**Bacillus subtilis cysI, Sulfite reductase [NADPH] hemoprotein beta-component [O32213]**

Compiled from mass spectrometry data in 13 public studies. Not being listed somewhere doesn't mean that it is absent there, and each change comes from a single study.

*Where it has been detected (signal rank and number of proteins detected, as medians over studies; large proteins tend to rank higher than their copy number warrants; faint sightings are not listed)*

- pellicle biofilm; #160 of 2500 (1 study)
- cultured cells; #340 of 1600 (6 studies, 180 to 1200)
- spores; #540 of 1500 (2 studies, 480 to 590)
- spores and germinating cells; #530 of 1500 (1 study)

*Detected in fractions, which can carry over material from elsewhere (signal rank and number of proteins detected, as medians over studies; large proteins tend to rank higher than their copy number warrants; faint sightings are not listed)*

- cultured cells, cytosol; #200 of 930 (2 studies, 170 to 230)

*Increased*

- 3% ethanol (60 min) vs untreated, in Bacillus subtilis PY79 wild-type cells: 1.7x (n=3)
- 3% ethanol (60 min) vs untreated, in stressosome deletion strain, in Bacillus subtilis PY79 cells with clean deletion of rsbRA-rsbS and all other stressosome components: 1.5x (n=3)
- 3% ethanol (60 min) vs untreated, in rsbRA/rsbS stop-codon strain, in Bacillus subtilis PY79 cells with stop codons in rsbRA and rsbS and deletion of other stressosome components: 1.5x (n=3)
- transition phase vs late exponential phase, wild type, in Bacillus subtilis 168 cells grown in LB: 3.1x (n=4)

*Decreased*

- 20 h vs 8 h of biofilm growth, in pellicle biofilm of Bacillus subtilis NCIB 3610: 2.5x (n=3)
- 32 h vs 8 h of biofilm growth, in pellicle biofilm of Bacillus subtilis NCIB 3610: 2.7x (n=3)